Fam20c, Extracellular serine/threonine protein kinase FAM20C in Mus musculus

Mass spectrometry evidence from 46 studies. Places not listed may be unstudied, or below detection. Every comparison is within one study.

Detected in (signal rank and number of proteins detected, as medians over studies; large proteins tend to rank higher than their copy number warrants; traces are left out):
cerebrospinal fluid  no. 400 of 1100 (7 studies, 270 to 550)
blood plasma  no. 460 of 960 (6 studies, 380 to 530)
blood serum  no. 460 of 950 (2 studies, 440 to 500)
BV-2 cells  no. 1800 of 8100 (1 study)
pancreatic islets  no. 2000 of 7200 (4 studies, 1700 to 2700)
blood myeloid cells  no. 2100 of 6000 (1 study)
MIN6 cells  no. 2200 of 5600 (2 studies, 1400 to 2900)
RAW264.7 cells  no. 1700 of 2800 (1 study)
spinal cord macrophages  no. 3700 of 8400 (1 study)
spinal cord stem cell cultures  no. 3800 of 7700 (1 study)
kidney tubules  no. 3500 of 6600 (1 study)
J774A.1 cells  no. 3800 of 5900 (1 study)
cortical neurons  no. 5100 of 8600 (1 study)
gonadal white adipocytes  no. 4900 of 7600 (1 study)
peritoneal macrophages  no. 4700 of 6800 (1 study)
cultured microglia  no. 4800 of 7000 (1 study)
C2C12 cells  no. 4900 of 7200 (1 study)
visceral adipose tissue  no. 5600 of 8700 (1 study)
subcutaneous adipose tissue  no. 5800 of 8700 (1 study)
liver  no. 6000 of 8900 (3 studies, 4500 to 7000)
brain  no. 6700 of 11000 (1 study)

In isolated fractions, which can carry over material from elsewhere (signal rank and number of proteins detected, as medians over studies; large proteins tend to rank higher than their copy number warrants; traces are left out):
8661 pancreatic cancer cells, culture medium  no. 280 of 2600 (1 study)
MC3T3-E1 osteoblasts, extracellular vesicles  no. 190 of 650 (1 study)
reprogrammed hepatocytes, culture medium  no. 320 of 1700 (1 study)
9091 pancreatic cancer cells, culture medium  no. 520 of 2700 (1 study)

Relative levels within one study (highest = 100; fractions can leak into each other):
BV-2 cells 100, cultured microglia 10

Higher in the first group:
conditioned medium of lethally irradiated mouse 3T3-J2 fibroblast feeder cells; low-quality vs standard-quality feeder layer, medium at 16 h: 6.4× (n=3)
membrane fraction of bone marrow cells from INR leukemic mice cultured ex vivo; methyl beta-cyclodextrin (24 h) vs vehicle: 1.6× (n=3)
membrane fraction of bone marrow cells from INR leukemic mice co-cultured with bone marrow endothelial cells; Compound 27 Elovl1 inhibitor (7 days) vs vehicle: 16× (n=3)
conditioned serum-free medium of differentiated C2C12 myotubes; insulin (10 nM, 6 h) vs untreated: 1.6× (n=5)
cultured Kras-driven mouse cancer cells (PMXS vector control line); 24 h starvation vs untreated: 1.5× (n=3)
cerebrospinal fluid of mice; A30P alpha-synuclein transgenic vs wild type, at 18 months of age: 1.7× (n=6)
immortalized adult-derived mouse microglial (IMG) cells; LPS (24 h) vs untreated, in wild type cells: 2.6× (n=3)
immortalized adult-derived mouse microglial (IMG) cells; LPS (24 h) vs untreated, in Kdm5b knockout cells: 2.1× (n=3)
preosteoclasts derived from mouse bone marrow cells cultured with M-CSF; RANKL vs no RANKL, both with M-CSF and arginine: 3.1× (n=4)

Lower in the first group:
secreted proteins in concentrated culture supernatant of mouse 9091 pancreatic cancer cells; trametinib plus nintedanib (3 days) vs untreated: 2.1× (n=3)
secreted proteins in concentrated culture supernatant of mouse 9091 pancreatic cancer cells; trametinib plus nintedanib (7 days) vs untreated: 2.9× (n=3)
bone marrow-derived macrophages differentiated in vitro with M-CSF from C57BL/6J mice; LPS plus dexamethasone vs LPS alone (24 h): 1.8× (n=4)
SILAC heavy-labelled mouse MIN6 insulinoma cells; lean-mouse adipocyte EVs (ultracentrifugation) vs vehicle: 1.6× (n=4)
SILAC heavy-labelled mouse MIN6 insulinoma cells; obese-mouse adipocyte EVs (ultracentrifugation) vs vehicle: 1.6× (n=4)
pancreatic islets of female mice; beta-cell Vps41 knockout vs floxed control: 1.6× (n=3)